# rpl12 – Large ribosomal subunit protein uL11 in Oreochromis niloticus

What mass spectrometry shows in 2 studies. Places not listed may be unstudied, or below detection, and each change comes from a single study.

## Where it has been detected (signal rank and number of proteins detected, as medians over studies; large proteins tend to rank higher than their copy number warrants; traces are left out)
- kidney [no. 430 of 1100 (1 study)]
- sperm [no. 1100 of 2700 (1 study)]

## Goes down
- sperm of adult male Nile tilapia; 32 °C vs 28 °C for 120 days: 2.3-fold (n=6)